== Complement decay-accelerating factor (CD55), Macaca mulatta [Q9MYJ3] ==

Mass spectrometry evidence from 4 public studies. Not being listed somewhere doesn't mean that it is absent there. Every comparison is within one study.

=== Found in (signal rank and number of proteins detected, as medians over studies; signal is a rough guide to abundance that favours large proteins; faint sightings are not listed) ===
seminal plasma	#210 of 1600 (1 study)
cerebrospinal fluid	#230 of 750 (1 study)
lung	#980 of 6200 (1 study)
carotid artery	#1500 of 4500 (1 study)
aortic arch	#1600 of 4800 (1 study)
femoral vein	#1500 of 3300 (1 study)
uterus	#1900 of 4800 (1 study)
femoral artery	#1700 of 3500 (1 study)
skin of back	#2200 of 5300 (1 study)
ileocecum	#2400 of 5300 (1 study)
hypothalamus	#2700 of 6100 (1 study)
hippocampus	#2600 of 5800 (1 study)
duodenum	#2700 of 5900 (1 study)
stomach	#2900 of 6600 (1 study)
spleen	#3000 of 6400 (1 study)
adrenal gland	#3200 of 7100 (1 study)
cecum	#3100 of 6500 (1 study)
fallopian tube	#3200 of 6400 (1 study)
ovary	#2700 of 4400 (1 study)
pancreas	#3300 of 5300 (1 study)
thyroid gland	#3300 of 5000 (1 study)
supramarginal gyrus	#3700 of 6200 (1 study)
frontal pole	#3800 of 6000 (1 study)
thymus	#4100 of 6800 (1 study)

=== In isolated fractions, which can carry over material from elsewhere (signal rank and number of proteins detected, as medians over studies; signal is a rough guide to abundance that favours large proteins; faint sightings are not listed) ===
amniotic fluid, depleted of abundant proteins	#140 of 1300 (1 study)

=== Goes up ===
gestation day 135 vs day 85 [albumin-depleted amniotic fluid from pregnant rhesus macaques]: 1.7x (n=7)